## Sus scrofa I3LFU3 – RING-type domain-containing protein

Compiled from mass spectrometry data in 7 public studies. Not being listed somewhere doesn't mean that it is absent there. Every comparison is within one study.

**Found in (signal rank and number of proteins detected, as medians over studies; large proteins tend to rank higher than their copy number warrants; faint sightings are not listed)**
  heart left ventricle | #260 of 3500 (1 study)
  stomach pylorus | #530 of 3000 (1 study)
  stomach fundus | #540 of 2400 (1 study)
  endometrium | #820 of 5100 (1 study)
  granulosa cells | #830 of 3100 (1 study)
  jejunum | #1100 of 3500 (1 study)
  distal colon | #1400 of 3200 (1 study)
  lung | #1900 of 6100 (1 study)
  duodenum | #1700 of 3500 (1 study)
  anterior pituitary cells | #2400 of 6400 (1 study)
  proximal colon | #2000 of 3500 (1 study)
  cecum | #2500 of 3500 (1 study)
  pancreas | #3400 of 6000 (1 study)